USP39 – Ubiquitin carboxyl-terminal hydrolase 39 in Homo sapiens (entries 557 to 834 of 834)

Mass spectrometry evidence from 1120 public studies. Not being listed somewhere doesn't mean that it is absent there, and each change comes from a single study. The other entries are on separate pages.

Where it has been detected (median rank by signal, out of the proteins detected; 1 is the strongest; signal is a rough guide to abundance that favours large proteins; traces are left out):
- EGI-1 cells: no. 2600 of 5800 (1 study)
- spleen: no. 1900 of 3200 (1 study)
- coronary artery smooth muscle cells: no. 2100 of 3700 (2 studies, 1500 to 2600)
- HCC1937 cells: no. 2200 of 4100 (1 study)
- cholangiocytes: no. 2900 of 7500 (1 study)
- nasal epithelium ALI culture: no. 2200 of 4300 (1 study)
- exocrine pancreas: no. 2600 of 5800 (2 studies, 2000 to 3200)
- Expi293F cells: no. 2000 of 3400 (1 study)
- bronchial epithelial cells (Homo sapiens with Severe acute respiratory syndrome coronavirus 2): no. 2500 of 5400 (1 study)
- keratinocytes: no. 2200 of 4100 (4 studies, 1700 to 2600)
- melanoma tumor: no. 1800 of 2700 (1 study)
- MDA-MB-415 cells: no. 2200 of 4000 (1 study)
- MD55A3 cells: no. 3000 of 7700 (1 study)
- anterior lens capsule: no. 2600 of 5500 (1 study)
- intestinal organoid monolayers (Homo sapiens with microbial community): no. 2800 of 6300 (1 study)
- IMR-90 cells: no. 3000 of 7500 (1 study)
- internal thoracic artery endothelial cells: no. 1900 of 3000 (1 study)
- bronchial epithelial cells: no. 2600 of 5500 (1 study)
- coronary artery endothelial cells: no. 2000 of 3100 (3 studies, 1200 to 2200)
- H1975 cells: no. 1900 of 3000 (1 study)
- pancreatic stellate cells: no. 2300 of 4200 (1 study)
- SiHa cells (Homo sapiens with Human papillomavirus type 16): no. 2200 of 3900 (1 study)
- mature monocyte-derived dendritic cells (Homo sapiens with human herpesvirus 2): no. 2200 of 3800 (1 study)
- heart left ventricle: no. 2900 of 6800 (2 studies, 2600 to 3300)
- thyroid gland: no. 2300 of 4100 (2 studies, 1900 to 2700)
- trophectoderm stem cells: no. 2000 of 3000 (1 study)
- valve interstitial cells: no. 3200 of 7600 (1 study)
- kidney tubulointerstitium: no. 3000 of 6800 (1 study)
- monocyte-derived mature dendritic cells (Homo sapiens with Human alphaherpesvirus 1): no. 2300 of 3900 (1 study)
- macrophages: no. 2200 of 3600 (2 studies, 2100 to 2300)
- mature monocyte-derived dendritic cells (Homo sapiens with human herpesvirus 1): no. 2200 of 3800 (1 study)
- glioblastoma tumor: no. 2100 of 3100 (1 study)
- bronchial epithelial cells (Homo sapiens with Severe acute respiratory syndrome-related coronavirus): no. 2700 of 5400 (1 study)
- HGEK-16 gingival keratinocytes (Homo sapiens with Aggregatibacter aphrophilus): no. 2100 of 3300 (1 study)
- ABC-1 cells: no. 2100 of 3300 (1 study)
- colon goblet cells: no. 3000 of 6800 (1 study)
- colorectal adenoma: no. 2700 of 5200 (2 studies, 1900 to 3400)
- luminal progenitor cells: no. 2800 of 5800 (1 study)
- H4 neuroglioma cells: no. 2200 of 3500 (1 study)
- brainstem organoids: no. 2000 of 3000 (1 study)
- hematopoietic stem cells: no. 2200 of 3500 (1 study)
- KGN cells: no. 2400 of 4100 (3 studies, 2200 to 2800)
- BxPC-3 cells: no. 2200 of 3400 (2 studies)
- cardiac fibroblasts: no. 2400 of 3900 (1 study)
- low-density neutrophils: no. 2200 of 3200 (1 study)
- hepatic stellate cells: no. 3100 of 6400 (1 study)
- QH cells: no. 2300 of 3500 (1 study)
- carotid atherosclerotic plaque: no. 2600 of 4400 (1 study)
- ovarian clear cell carcinoma cells: no. 3000 of 6100 (1 study)
- jejunal enteroids: no. 3200 of 6700 (1 study)
- skin organoid epidermis: no. 3300 of 7100 (1 study)
- HFFF2 cells: no. 3200 of 6700 (1 study)
- colon: no. 2600 of 4400 (4 studies, 2300 to 2800)
- UPMD2 cells: no. 2200 of 3200 (1 study)
- colon mucosa: no. 2600 of 4600 (2 studies, 2500 to 2700)
- MUTZ-3 cells: no. 2500 of 4200 (1 study)
- HGEK-16 gingival keratinocytes (Homo sapiens with Aggregatibacter actinomycetemcomitans): no. 2300 of 3300 (1 study)
- skeletal muscle fibers: no. 2200 of 3200 (1 study)
- dentate gyrus: no. 2800 of 4900 (1 study)
- hepatocytes: no. 2900 of 5200 (2 studies, 2200 to 3500)
- high-grade glioma: no. 2300 of 3500 (2 studies, 1500 to 3200)
- iPSC-derived midbrain dopaminergic neurons: no. 3300 of 6800 (2 studies, 2600 to 4000)
- cardiac organoids: no. 2900 of 5200 (2 studies, 1800 to 4000)
- imBMEP-A cells: no. 2400 of 3500 (1 study)
- olfactory mucosa: no. 2300 of 3300 (1 study)
- HGEK-16 gingival keratinocytes (Homo sapiens with Aggregatibacter aphrophilus with Aggregatibacter actinomycetemcomitans): no. 2300 of 3300 (1 study)
- stem cell-derived islets: no. 2800 of 4700 (1 study)
- monocyte-derived mature dendritic cells: no. 2500 of 3900 (1 study)
- paraganglioma: no. 2400 of 3500 (1 study)
- mature monocyte-derived dendritic cells: no. 2500 of 3800 (1 study)
- bone marrow mesenchymal progenitor cells: no. 2400 of 3500 (1 study)
- stem cell-derived cardiomyocyte aggregates: no. 2600 of 4000 (1 study)
- adrenal gland: no. 3500 of 6900 (2 studies, 2600 to 4300)
- urinary bladder: no. 2800 of 4600 (1 study)
- germinal vesicle oocytes: no. 3300 of 6000 (1 study)
- liver: no. 3000 of 5000 (12 studies, middle half 2800 to 3300)
- microglia: no. 3700 of 7200 (1 study)
- kidney: no. 3000 of 4500 (3 studies, 2000 to 3000)
- jejunal enterocytes: no. 3500 of 6200 (1 study)
- jejunal mucosa: no. 3600 of 6400 (1 study)
- intracellular in epithelial cells (Pseudomonas aeruginosa with Homo sapiens): no. 3000 of 4200 (1 study)
- exocrine pancreas parenchyma: no. 3500 of 5900 (1 study)
- pancreatic stroma: no. 3400 of 5300 (1 study)
- pelvis: no. 3400 of 5400 (1 study)
- liver spheroids: no. 3600 of 5900 (1 study)
- head and neck squamous cell carcinoma tumor: no. 4500 of 9200 (1 study)
- gingival fibroblasts (Homo sapiens with Human alphaherpesvirus 1): no. 3400 of 5200 (1 study)
- left ventricle: no. 3900 of 6700 (2 studies, 3500 to 4300)
- vertebra: no. 3600 of 5700 (1 study)
- tumor: no. 3900 of 6200 (1 study)
- myocardium: no. 3800 of 6000 (1 study)
- RCC4 cells: no. 4000 of 6300 (1 study)
- soleus muscle: no. 3900 of 5800 (1 study)
- thoracic aorta: no. 4300 of 6800 (1 study)
- cultured adipocytes: no. 4200 of 6000 (1 study)
- white matter: no. 4500 of 6900 (1 study)
- prefrontal cortex: no. 5800 of 8500 (1 study)

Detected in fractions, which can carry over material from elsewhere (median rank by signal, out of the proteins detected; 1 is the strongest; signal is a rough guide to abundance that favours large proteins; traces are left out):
- HAP1 cells, nucleus: no. 110 of 2400 (1 study)
- HEK293 cells, nucleus: no. 86 of 1200 (1 study)
- HEK293 cells, chromatin: no. 200 of 4500 (1 study)
- REH cells, nucleus: no. 110 of 1400 (1 study)
- K562 cells, lysosomes: no. 280 of 3700 (1 study)
- Jurkat cells, nucleus: no. 210 of 1900 (1 study)
- HEK293F cells, nucleus: no. 390 of 5100 (1 study)
- BEAS-2B cells, nucleus: no. 390 of 3600 (1 study)
- RPE1 cells, chromatin: no. 460 of 4600 (1 study)
- foreskin fibroblasts, nucleus: no. 500 of 4500 (1 study)
- KBM-7 cells, chromatin: no. 460 of 3200 (1 study)
- HEK293 cells, nucleoplasm: no. 500 of 3700 (2 studies, 420 to 590)
- U2OS cells, chromatin: no. 500 of 3600 (2 studies, 380 to 630)
- HCT116 cells, nucleus: no. 470 of 3100 (4 studies, 220 to 720)
- coronary artery endothelial cells, nucleus: no. 300 of 1200 (1 study)
- HEK293F cells, sucrose cushion pellet: no. 400 of 2000 (1 study)
- U2OS cells, nucleus: no. 510 of 3100 (1 study)
- naive pluripotent stem cells, chromatin: no. 710 of 5600 (1 study)
- HEK293 cells, culture medium: no. 360 of 1300 (1 study)
- HEK293 cells, Sarkosyl-soluble fraction: no. 600 of 3300 (1 study)
- Huh7 cells, nucleus: no. 690 of 4200 (1 study)
- HCT116 cells, membranes: no. 520 of 2400 (1 study)
- K562 cells, NP-40-soluble fraction: no. 790 of 5400 (1 study)
- MDA-MB-231 cells, nucleus: no. 770 of 4600 (1 study)
- KM12L4a cells, culture medium: no. 620 of 2700 (1 study)
- fibroblasts, nucleus (Homo sapiens with Murine respirovirus): no. 990 of 6600 (1 study)
- AMO-1 cells, cell surface: no. 640 of 2800 (2 studies, 470 to 820)
- SU-DHL-5 cells, chromatin: no. 730 of 3400 (1 study)
- HEK293T cells, microsomes: no. 1000 of 6400 (1 study)
- K562 cells, lysosomal insoluble fraction: no. 760 of 3600 (1 study)
- fibroblasts, nucleus: no. 1000 of 6600 (1 study)
- PC-3 cells, membranes: no. 900 of 4600 (1 study)
- pancreatic cancer cell lines, nucleus: no. 750 of 2800 (1 study)
- rhabdomyosarcoma cells, membranes: no. 1100 of 4500 (1 study)
- kidney organoids, cellular fraction: no. 1100 of 4100 (1 study)
- Jurkat cells, extracellular vesicles: no. 1100 of 3600 (1 study)
- colorectal cancer cell lines, culture medium: no. 1200 of 4100 (1 study)
- lung cancer cell lines, culture medium: no. 1200 of 4100 (1 study)
- engineered vascular tissue, ECM-enriched extract (guanidine): no. 1800 of 7800 (1 study)
- NGP cells, plasma membrane: no. 1500 of 5500 (1 study)
- LS1034 cells, culture medium: no. 1600 of 5700 (1 study)

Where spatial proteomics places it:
- nucleus: U2OS cells, NCI-H1568 cells, NCI-H1975 cells, NCI-H2009 cells, NCI-H727 cells, Flp-In 293 cells, liver, HEK293 cells, SGBS adipocytes, SGBS preadipocytes, THP-1 cells, iNeurons, CFBE41o- cells

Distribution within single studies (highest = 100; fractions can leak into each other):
- HCC2157 cells 100, MDA-MB-453 cells 82, HCC1599 cells 68, MDA-MB-231 cells 64, down to BT-549 cells 50
- SKM-1 cells 100, SIG-M5 cells 91, MM6 cells 86, UT-7 cells 85, down to KG-1a cells 47
- 2102Ep cells 100, embryonic stem cells 80, foreskin fibroblasts 31
- HCT116 cells 100, HEK293T cells 80, U2OS cells 68, RPE1 cells 43
- HPAC cells 100, MIA PaCa-2 cells 89, PANC-1 cells 68, Panc 10.05 cells 62, down to SW1990 cells 41
- NCI-H23 cells culture medium 100, NCI-H1437 cells culture medium 52, NCI-H1975 cells culture medium 46
- GIN31 cells membranes 100, astrocytes membranes 7
- fractions of neural stem cells: nucleus 100, whole 39, cytosol 31
- fractions of HEK293T cells: microsomes 100, whole 80, REEP5-positive ER membrane vesicles 46

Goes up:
- ARDS vs healthy control — sorted CD14++CD16- classical blood monocytes of adults — 2.2-fold (n=4)
- triple-negative breast tumor vs matched adjacent non-tumor tissue — surgically resected breast tissue from patients with triple-negative breast cancer — 1.6-fold (n=9)
- invasive carcinoma vs FOXJ1-negative epithelium — laser-microdissected epithelial cells from human fallopian tube lesions and high-grade serous carcinoma — 1.7-fold (n=6)
- poliovirus (3 h) vs mock — polysomes isolated from human Huh7 cells — 2.1-fold (n=3)
- poliovirus (4 h) vs mock — polysomes isolated from human Huh7 cells — 1.7-fold (n=3)
- iPSC 201B7 vs parental dermal fibroblasts — human induced pluripotent stem cells 201B7 vs human dermal fibroblasts HDF1388 in culture — 2.1-fold (n=3)
- Crohn's disease vs healthy control — intestinal biopsies (ileum or colon) from newly diagnosed, treatment-naive patients and healthy controls — 1.7-fold (n=67)
- hepatocellular carcinoma tumor vs adjacent non-tumor tissue — liver tissue from patients with hepatocellular carcinoma — 4.1-fold (n=124)
- hepatocellular carcinoma tumor vs matched adjacent non-tumor tissue — liver tissue of hepatocellular carcinoma patients — 1.8-fold (n=8)
- MDA-MB-231 triple-negative breast cancer cells vs non-tumorigenic MCF-10A cells — human MDA-MB-231 breast cancer cells vs human MCF-10A breast epithelial cells — 1.7-fold (n=9)
- oxaliplatin vs untreated, both with scramble siRNA — human SW620 colorectal cancer cells — 2.1-fold (n=3)
- oxaliplatin vs untreated, both with OGT knockdown — human SW620 colorectal cancer cells — 1.8-fold (n=3)
- TNF plus cycloheximide (24 h) vs before treatment — culture supernatant of human THP-1 cells — 3.6-fold (n=4)
- TNF plus Smac mimetic plus IDN-6556 (3 h) vs untreated — culture supernatant of human U937 cells — 3-fold (n=4)

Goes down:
- bleomycin (60 ug/mL, 72 h) vs DMSO control — human A549 lung adenocarcinoma cells — 1.6-fold (n=5)
- EBV infection (14 days) vs uninfected — primary B cells isolated from human peripheral blood and cultured — 1.4-fold (n=3)
- EBV infection (28 days) vs uninfected — primary B cells isolated from human peripheral blood and cultured — 1.4-fold (n=3)
- cortical organoids (IDMA medium) vs undifferentiated iPSCs — 10-week cortical organoids differentiated from human induced pluripotent stem cells vs human induced pluripotent stem cells (UCLiOO017-A-1 line) — 1.8-fold (n=3)
- cortical organoids (BrainPhys medium) vs undifferentiated iPSCs — 10-week cortical organoids differentiated from human induced pluripotent stem cells vs human induced pluripotent stem cells (UCLiOO017-A-1 line) — 2.9-fold (n=3)
- 120 days of differentiation vs undifferentiated stem cells — human neocortex-derived neuroepithelial stem cell cultures — 1.9-fold (n=2)
- 3D bioreactor vs 2D plate culture, supermeres — conditioned medium of human DiFi colorectal cancer cells — quantified only in Supermere 2D (n=3)
- Q-VD-OPh vs DMSO vehicle — normal human epidermal keratinocytes cultured from neonatal foreskin — 1.9-fold (n=3)
- Barrett's esophagus vs normal esophagus — esophageal biopsies from humans — 1.6-fold (n=5)
- doxycycline-induced EWSR1-ERG knockdown vs untreated — human EW-3 Ewing sarcoma cells with doxycycline-inducible EWSR1-ERG shRNA — 1.6-fold (n=3)
- CSC-enriched spheroids in serum-free 3D culture vs adherent parental cells in serum-containing medium — human HCT116 colorectal cancer cells — 3.5-fold (n=3)
- Httex1 72Q vs Httex1 16Q — urea-soluble insoluble fraction of human HEK293 cells transfected with huntingtin exon 1 constructs — 1.9-fold (n=3)
- MARCHF6 knockout vs non-targeting control — human HEK293T cells — 1.3-fold (n=3)
- day 12 of hepatogenic differentiation vs day 0 undifferentiated — human induced pluripotent stem cells undergoing hepatogenic differentiation — 2.5-fold (n=4)
- day 12 of HC3X differentiation vs day 0 undifferentiated — human induced pluripotent stem cells undergoing hepatogenic differentiation — 2.8-fold (n=4)
- day 20 of HC3X differentiation vs day 0 undifferentiated — human induced pluripotent stem cells undergoing hepatogenic differentiation — 2.8-fold (n=4)
- 25 µM mitragynine (24 h) vs DMSO vehicle — human HT-29 colorectal adenocarcinoma cells — 2.2-fold (n=5)
- 50 µM mitragynine (24 h) vs DMSO vehicle — human HT-29 colorectal adenocarcinoma cells — 2.3-fold (n=5)
- day 7 vs day 0 of differentiation — human imBMEP-A immortalized bone marrow erythroid progenitor cells — 2.6-fold (n=8)
- day 1 vs day 0 of neuronal differentiation — H9 human embryonic stem cells differentiating into induced neurons by NGN2 induction — 1.5-fold (n=2)
- day 2 vs day 0 of neuronal differentiation — H9 human embryonic stem cells differentiating into induced neurons by NGN2 induction — 1.6-fold (n=2)
- day 4 vs day 0 of neuronal differentiation — H9 human embryonic stem cells differentiating into induced neurons by NGN2 induction — 1.8-fold (n=2)
- day 6 vs day 0 of neuronal differentiation — H9 human embryonic stem cells differentiating into induced neurons by NGN2 induction — 1.7-fold (n=2); this study has 3 more such comparisons
- 9 days of differentiation vs undifferentiated iPSCs — human iPSC-derived NGN2-induced glial-free excitatory neurons (igNeurons) differentiated from iPSCs — 1.7-fold (n=3)
- day 40 neurons vs undifferentiated iPSCs — human iPSC-derived NGN2-induced glial-free excitatory neurons (igNeurons) differentiated from iPSCs — 6.6-fold (n=3)
- day 7 of neuronal induction vs undifferentiated iPSCs — human iPSC-derived cells carrying doxycycline-inducible NGN2, cultured feeder-free — 2.1-fold (n=3)
- day 14 of neuronal induction vs undifferentiated iPSCs — human iPSC-derived cells carrying doxycycline-inducible NGN2, cultured feeder-free — 2.3-fold (n=3)
- day 60 vs day 5 of maturation, cTnC D65A mutant — human iPSC-derived cardiomyocytes — 1.8-fold (n=3)
- iPSC-derived endothelial cells (day 21) vs undifferentiated iPSCs — human iPSC-derived endothelial cells vs human induced pluripotent stem cells — 2.1-fold (n=3)
- day 10 of neuronal differentiation vs undifferentiated iPSCs — human KOLF2.1J iPSCs differentiated into neurons in culture — 2-fold (n=5)
- day 14 of neuronal differentiation vs undifferentiated iPSCs — human KOLF2.1J iPSCs differentiated into neurons in culture — 2.4-fold (n=5)
- day 21 of neuronal differentiation vs undifferentiated iPSCs — human KOLF2.1J iPSCs differentiated into neurons in culture — 2.6-fold (n=5)
- day 28 of neuronal differentiation vs undifferentiated iPSCs — human KOLF2.1J iPSCs differentiated into neurons in culture — 2.5-fold (n=5)
- day 13 of differentiation vs day 0 iPSCs — human Ff-I01 iPSCs differentiated into hepatocyte-like cells in 2D culture — 1.3-fold (n=3)
- day 21 of differentiation vs day 0 iPSCs — human Ff-I01 iPSCs differentiated into hepatocyte-like cells in 2D culture — 1.5-fold (n=3)
- apical-out suspension culture vs Matrigel culture, both in differentiation medium for 6 days — human jejunal enteroids derived from adult stem cells — 1.7-fold (n=4)
- chronic BRAF-inhibitor resistant vs parental, both DMSO-treated — human K029A melanoma cells — 1.4-fold (n=3)
- ATP6V1E1 knockdown vs non-targeting control — lysosomes isolated by Lyso-IP from human K562 CRISPRi cells (total lysosomal extract) — 2.1-fold (n=3)
- hepatocellular carcinoma vs intrahepatic cholangiocarcinoma on normal liver — fresh-frozen tumour tissue from patients with liver or bile duct cancers — 2.4-fold (n=6)
- day 15 of differentiation vs day 0, wild type — human LUHMES cells differentiated towards neurons in culture — 1.6-fold (n=3)
- CL1-5 cell line vs CL1-0 cell line — membrane proteins from human lung adenocarcinoma cell lines — 2.4-fold (n=3)
- M1 macrophages vs monocytes — monocyte-derived myeloid cells from healthy human blood donors vs monocytes from healthy human blood donors — 2.3-fold (n=3)
- M2 macrophages vs monocytes — monocyte-derived myeloid cells from healthy human blood donors vs monocytes from healthy human blood donors — 2.6-fold (n=3)
- 3T3-L1A-derived extracellular vesicles (2 µg/ml, 48 h) vs untreated — human MCF-7 breast cancer cells — 1.6-fold (n=9)
- palbociclib (7 days) vs DMSO, in serum-containing medium — human MDA-MB-231 breast cancer cells — 2.1-fold (n=2)
- palbociclib (7 days) vs DMSO, serum-free medium for the last 24 h — human MDA-MB-231 breast cancer cells — 1.9-fold (n=3)
- MEK inhibitor (72 h) vs DMSO — human high-grade serous ovarian cancer cells — 1.5-fold (n=3)
- day 18 vs day 0 of neuronal induction, 2D culture — human ReNcell neural stem cells differentiated into neurons — 1.6-fold (n=2)
- reconditioning with whole blood vs decellularized — tissue-engineered human veins — 1.3-fold (n=15)
- aging vs control — human WI-38 fibroblast cells — 1.7-fold

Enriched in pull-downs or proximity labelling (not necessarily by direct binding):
- anti-SND1 pull-down vs IgG, uninfected cells — co-immunoprecipitations from human A549-ACE2 cells — 2.3-fold (n=2)
- DHX15 pull-down vs control IgG — immunoprecipitates from cultured human cells carrying a control Renilla sgRNA — 49-fold (n=3)
- x-alk-IAA probe with UV vs without UV — neutravidin pull-downs of clicked probe-labeled proteins from human epithelial cancer cells — quantified only in x-alk-IAA UV (n=4)
- RBM42-APEX2 pull-down vs parental control without APEX2, both etoposide-treated — streptavidin pull-downs of biotinylated nuclear proteins from human HCT116 cells — 2.7-fold (n=3)
- EdU-biotin nascent DNA pull-down vs no biotin-azide control — nascent DNA iPOND pull-downs from human HCT116 cells — quantified only in untreated (n=3)
- KAT6A wild-type pull-down vs GFP alone — anti-FLAG pull-downs from human HEK293 cells stably expressing FLAG-HA-tagged proteins — quantified only in KAT6A wild-type (n=2)
- KAT6A WH1 KQ-AA mutant pull-down vs GFP alone — anti-FLAG pull-downs from human HEK293 cells stably expressing FLAG-HA-tagged proteins — quantified only in KAT6A WH1 mutant (n=3)
- BioID2-RPA1 pull-down vs parental cells without bait, untreated — streptavidin pull-downs of biotinylated proteins from human HEK293 Flp-In T-REx cells — quantified only in RPA1 untreated (n=3)
- BioID2-RPA3 pull-down vs parental cells without bait, untreated — streptavidin pull-downs of biotinylated proteins from human HEK293 Flp-In T-REx cells — quantified only in RPA3 untreated (n=3)
- P525L eGFP-FUS co-IP vs FLAG-eGFP control co-IP — anti-GFP co-IPs from human HEK293T cells expressing eGFP-tagged proteins — quantified only in P525L FUS (n=3)
- ZBTB7A-GFP pull-down vs GFP alone — anti-GFP chromatin pull-downs from human HEK293T cells with doxycycline-induced GFP-tagged protein — quantified only in ZBTB7A-GFP (n=2)
- PRPF6 pull-down vs no-antibody control — immunoprecipitates from iPSC-derived human neural stem cells (day 15) — quantified only in PRPF6 IP (n=4)
- SRSF7-GFP pull-down vs GFP alone, both with DMSO-free untreated cells — anti-GFP pull-downs from human MDA-MB-231 cells expressing SRSF7-GFP vs anti-GFP pull-downs from human MDA-MB-231 cells expressing GFP — 6.4-fold (n=4)
- EVI1 IP vs IgG IP, in 4x PLDLS cells — anti-EVI1 immunoprecipitates from nuclear lysates of human MUTZ3 cells vs IgG control immunoprecipitates from nuclear lysates of human MUTZ3 cells — quantified only in EVI1 IP PLDLS (n=3)
- anti-PCGF6 pull-down vs rabbit IgG, DMSO-treated cells — RIME pull-downs from human OCI-Ly7 lymphoma cells — quantified only in PCGF6 DMSO (n=4)
- surface-biotinylated capture vs control capture, hypoxia — streptavidin pull-downs from patient-derived glioblastoma culture U3017MG — 9.6-fold (n=3)
- endocytosed biotinylated capture vs control capture, hypoxia — streptavidin pull-downs from patient-derived glioblastoma culture U3017MG — 8-fold (n=3)
- UVC-irradiated EdU-labelled vs non-irradiated EdU-labelled — anti-EdU/streptavidin pull-downs of repaired chromatin from hTert-immortalised human skin fibroblasts — 2.2-fold (n=3)
- UVC-irradiated EdU-labelled vs UVC-irradiated unlabelled — anti-EdU/streptavidin pull-downs of repaired chromatin from hTert-immortalised human skin fibroblasts — 2.4-fold (n=3)
- CDK11 pull-down vs rabbit IgG, DMSO-treated cells — pull-downs from nuclear and chromatin lysates of human THP-1 cells — quantified only in CDK11 DMSO (n=3)
- CDK11 pull-down vs rabbit IgG, OTS964-treated cells — pull-downs from nuclear and chromatin lysates of human THP-1 cells — quantified only in CDK11 OTS964 (n=3)
- anti-SUMO2/3 IP vs control IgG IP, in wild-type cells — immunoprecipitates from human U2OS cells — 12-fold (n=3)
- anti-SUMO2/3 IP vs control IgG IP, in SENP3 knockout cells — immunoprecipitates from human U2OS cells — 5.2-fold (n=3)
- TurboID-Δ133p53α pull-down vs TurboID alone — streptavidin pull-downs from human U2OS Flp-In T-REx cells expressing TurboID fusions, induced with tetracycline for 24 h — 2.4-fold (n=3)
- SUMO2/3 pull-down vs IgG control pull-down, vehicle-treated — RIME chromatin pull-downs from human VCaP cells — 13-fold (n=3)

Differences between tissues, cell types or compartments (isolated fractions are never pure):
- embryonal carcinoma cells vs foreskin fibroblasts — Homo sapiens — 3.4-fold higher (n=3)
- primary adipocytes vs stromal vascular fraction — Homo sapiens — 1.5-fold lower (n=7)
- cancer-associated fibroblasts vs cancer cell lines — Homo sapiens — 1.9-fold lower (n=3)
- nucleus vs cytosol, resting cells — Homo sapiens CD4+ T cells — 5.5-fold higher (n=3)
- isolated cerebral vessels vs bulk cortical tissue — cortical brain tissue of healthy adult humans — 7.6-fold higher (n=4)
- nucleus vs cytoplasm in mock-infected cells — Homo sapiens cultured cells — 63-fold higher (n=4)
- supermeres vs extracellular vesicle pellet, 2D culture — conditioned medium of human DiFi colorectal cancer cells — 7.5-fold higher (n=3)
- embryonic stem cells vs foreskin fibroblasts — Homo sapiens — 2.5-fold higher (n=3)
- fibroblasts vs iPSCs — Homo sapiens — 1.3-fold lower (n=3)
- foreskin fibroblasts vs H9 embryonic stem cells — Homo sapiens — 1.4-fold lower (n=3)
- foreskin fibroblasts vs HS980 embryonic stem cells — Homo sapiens — 1.4-fold lower (n=3)
- nuclear vs cytoplasmic fraction, mock-infected — Homo sapiens foreskin fibroblasts — 19-fold higher (n=3)
- nuclear fraction vs cytoplasmic fraction — Homo sapiens HEK293F cells — 8.8-fold higher (n=4)
- HUVECs vs iPSCs — Homo sapiens — 2.4-fold lower (n=3)
- neurites vs somata, wild-type ZNF804A — Homo sapiens iPSC-derived cortical neurons — 3.9-fold lower (n=5)
- KURAMOCHI vs NIHOVCAR3 cells — Homo sapiens — 1.9-fold lower (n=6)
- KURAMOCHI vs CAOV3 cells — Homo sapiens — 1.8-fold lower (n=6)
- CD44-negative GLAST-negative oligodendrocyte-like cells vs CD44-positive GLAST-positive astrocyte-like cells — sorted cells of the IDH1-mutant astrocytoma-derived line LGG275 after growth factor withdrawal — 1.6-fold higher (n=3)
- liver sinusoidal endothelial cells vs hepatocytes — Homo sapiens — 2.7-fold higher (n=3)
- nucleus vs whole cell input — human neural stem cells — 2.4-fold higher (n=4)
- nucleus vs cytosol — human neural stem cells — 3.2-fold higher (n=4)
- hSYN1::dTomato+ neurons vs SOX2::EGFP+ progenitors at day 40 — Homo sapiens — 1.6-fold lower (n=3)
- PC3 vs 22RV1 cells, both vehicle controls in full medium — Homo sapiens — 5-fold higher (n=2)
- SCC-25 cells vs HSC-6 cells — Homo sapiens — 2-fold lower (n=3)

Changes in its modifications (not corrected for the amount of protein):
- S24 phosphorylation (Q53GS9): vvDD-IL2 vaccinia virus infection vs mock — human PANC-1 pancreatic carcinoma cells — 1.8-fold higher (n=4)
- S42 phosphorylation (Q53GS9): vvDD-IL2 vaccinia virus infection vs mock — human PANC-1 pancreatic carcinoma cells — 1.3-fold higher (n=4)
- S46 phosphorylation (Q53GS9): 10% serum (10 min) vs untreated — human HaCaT cells — 14-fold lower (n=4)
- S46 phosphorylation (Q53GS9): activation for 6 h vs unstimulated — human Jurkat T cells — 3.7-fold higher (n=3)
- S46 phosphorylation (Q53GS9): MRTX1257 (24 h) vs DMSO — human MIA PaCa-2 pancreatic cancer cells — 1.3-fold higher (n=4)
- S46 phosphorylation (Q53GS9): 2 µM rosiglitazone vs solvent control — differentiated human SGBS adipocytes at day 12 — 7.6-fold lower (n=4)
- S46 phosphorylation (Q53GS9): differentiated adipocytes (solvent) vs preadipocytes — differentiated human SGBS adipocytes at day 12 vs human SGBS preadipocytes — 13-fold higher (n=4)
- S82 phosphorylation (Q53GS9): calcium ionophore-derived EVs (30 min) vs PBS — human HMEC-1 microvascular endothelial cells — 1.7-fold lower (n=3)
- S82 phosphorylation (Q53GS9): activation for 6 h vs unstimulated — human Jurkat T cells — 2-fold lower (n=3)
- S82 phosphorylation (Q53GS9): 2 µM rosiglitazone vs solvent control — differentiated human SGBS adipocytes at day 12 — 2.3-fold lower (n=4)
- S82 phosphorylation (Q53GS9): SCF (30 min) vs untreated — human skin-derived mast cells cultured from skin — 1.6-fold lower (n=3)
- S82 phosphorylation (Q53GS9): SCF (30 min) vs untreated — human skin-derived mast cells cultured from foreskin tissue — 1.6-fold lower (n=3)
- S97 phosphorylation (Q53GS9): activation for 6 h vs unstimulated — human Jurkat T cells — 2.5-fold lower (n=3)
- S97 phosphorylation (Q53GS9): vvDD-IL2 vaccinia virus infection vs mock — human PANC-1 pancreatic carcinoma cells — 1.7-fold higher (n=4)
- S97 phosphorylation (Q53GS9): 1 day vs 0 min of differentiation — human pluripotent stem cells differentiating into cerebral organoids — 1.6-fold lower (n=4)
- S97 phosphorylation (Q53GS9): 4 days vs 0 min of differentiation — human pluripotent stem cells differentiating into cerebral organoids — 1.6-fold lower (n=4)
- S97 phosphorylation (Q53GS9): 8 days vs 0 min of differentiation — human pluripotent stem cells differentiating into cerebral organoids — 2-fold lower (n=4)